## N-Acetylglucosamine 6-phosphate

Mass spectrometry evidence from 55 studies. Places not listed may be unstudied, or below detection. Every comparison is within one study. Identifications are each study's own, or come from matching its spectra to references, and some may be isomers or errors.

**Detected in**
• blood serum (Mus musculus): 4 studies
• liver (Mus musculus): 3 studies
• skeletal muscle (Bos taurus): 2 studies
• liver (Homo sapiens): 2 studies
• feces (Mus musculus): 2 studies
• liver (Rattus norvegicus): 2 studies
• right ventricle (Rattus norvegicus): 2 studies
• cultured cells (Synechococcus elongatus): 2 studies
• edible part (Beta vulgaris): 1 study
• whole animal (Caenorhabditis elegans): 1 study
• edible part (Capsicum annuum): 1 study
• edible part (Daucus carota): 1 study
• whole body (Drosophila melanogaster): 1 study
• larva (Drosophila melanogaster): 1 study
• edible part (Fragaria x ananassa): 1 study
• fallopian tube epithelial cells (Homo sapiens): 1 study
• ovarian cancer cells (Homo sapiens): 1 study
• rectal tumor (Homo sapiens): 1 study
• U2OS cells (Homo sapiens): 1 study
• A549 cells (Homo sapiens): 1 study
• HEK293 cells (Homo sapiens): 1 study
• SEM cells (Homo sapiens): 1 study
• IMR-90 cells (Homo sapiens): 1 study
• edible part (Lactuca sativa): 1 study
• pupa (Megachile rotundata): 1 study
• cecal contents (Mesocricetus auratus): 1 study
• feces (Mus musculus with Bacteroides acidifaciens): 1 study
• feces (Mus musculus with Clostridia): 1 study
• lung (Mus musculus): 1 study
• quadriceps muscle (Mus musculus): 1 study
• podocytes (Mus musculus): 1 study
• kidney (Mus musculus): 1 study
• hippocampus (Mus musculus): 1 study
• hypothalamus (Mus musculus): 1 study
• medulla (Mus musculus): 1 study
• midbrain (Mus musculus): 1 study
• olfactory bulb (Mus musculus): 1 study
• pons (Mus musculus): 1 study
• thalamus (Mus musculus): 1 study
• basal ganglia (Mus musculus): 1 study
• brown adipose tissue (Mus musculus): 1 study
• macrophages (Mus musculus): 1 study
• cecal contents (Mus musculus): 1 study
• cultured kidney cells (Mus musculus): 1 study
• heart (Mus musculus): 1 study
• colon mucosa (Mus musculus): 1 study
• gastrocnemius muscle (Mus musculus): 1 study
• 3T3-L1 cells (Mus musculus): 1 study
• cultured cells (Mycobacterium tuberculosis): 1 study
• edible part (Ocimum basilicum): 1 study
• cultured cells (Porphyromonas gingivalis): 1 study
• edible part (Prunus persica): 1 study
• hippocampus (Rattus norvegicus): 1 study
• edible part (Solanum lycopersicum): 1 study
• edible part (Solanum tuberosum): 1 study
• edible part (Spinacia oleracea): 1 study
• cultured cells (Trypanosoma brucei brucei): 1 study
• edible part (Zea mays): 1 study
• gut (microbial community with Mus musculus): 1 study
• small intestine contents (microbial community with Mus musculus): 1 study
• cecal contents (microbial community with Mus musculus): 1 study
• feces (microbial community with Mus musculus): 1 study
• cultured cells (microbial community): 1 study

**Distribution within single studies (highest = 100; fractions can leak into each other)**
• Mus musculus: olfactory bulb 100, midbrain 61, cerebral cortex 46, pons 45, down to hypothalamus 28

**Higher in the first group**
• 20 mM trehalose vs untreated [drug-sensitive Mycobacterium tuberculosis grown on agar-supported filters]: 2.2× (n=45)
• 20 mM trehalose vs untreated [extensively drug-resistant Mycobacterium tuberculosis grown on agar-supported filters]: 1.8× (n=45)
• 20 mM trehalose vs untreated [totally drug-resistant Mycobacterium tuberculosis grown on agar-supported filters]: 1.6× (n=45)
• high-cellulose purified diet with 1.9% inulin vs low-fiber purified diet, both with anti-PD-1 [feces of female C57BL/6J mice bearing subcutaneous tumors]: 3.5× (n=6)
• high-cellulose purified diet with 8% inulin vs low-fiber purified diet, both with anti-PD-1 [feces of female C57BL/6J mice bearing subcutaneous tumors]: 14× (n=6)
• day 14 vs day 3 post-infection [galea homogenate supernatant from C57BL/6J mice with S. aureus craniotomy infection]: 1.6× (n=5)
• Pgc1-alpha overexpression vs Tug1 knockdown alone [differentiated mouse podocyte cell line cells]: 2.1× (n=3)
• monocrotaline with vehicle vs control [right ventricular free wall of adult male rats]: 2.1× (n=10)
• AP20187 24 h vs vehicle, wild-type ATF4 [human U2OS osteosarcoma cells with AP20187-dimerizable PERK]: 1.8× (n=3)
• AP20187 24 h vs vehicle, ATF4 knockout [human U2OS osteosarcoma cells with AP20187-dimerizable PERK]: 1.9× (n=3)

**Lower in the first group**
• MDI differentiation day 2 vs undifferentiated [mouse 3T3-L1 cells]: 2.6× (n=3)
• MDI differentiation day 4 vs undifferentiated [mouse 3T3-L1 cells]: 1.6× (n=3)
• STZ plus high-fat diet (STAM) vs control at 10 weeks of age [serum of male C57BL/6 STAM-model mice at 10 weeks of age]: 2.2× (n=5)
• 16 weeks vs 3 weeks old [cerebellum of male and female C57BL/6NCrl mice]: 1.6× (n=16)
• 37 °C vs 30 °C growth temperature [co-culture of Lentilactobacillus kefiri and Lactobacillus kefiranofaciens cells grown in MRS medium]: 2.3× (n=10)
• Ift88 knockout vs Ift88 rescue [mouse Ift88-null kidney cells]: 2.4× (n=6)
• low-nutrient diet vs standard diet, in control larvae [whole wandering third-instar larvae of Drosophila melanogaster carrying daGAL4 driver only]: 4.3× (n=5)
• SC144 vs vehicle, both in monocrotaline rats [right ventricular free wall of adult male rats]: 1.7× (n=10)
• I3IN002 vs DMSO [human SEM B-ALL leukemia cells]: 1.6× (n=3)

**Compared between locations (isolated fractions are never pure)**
• olfactory bulb vs cerebral cortex [brain regions of 92-week-old wild-type C57BL/6N mice]: 2.1× higher (n=15)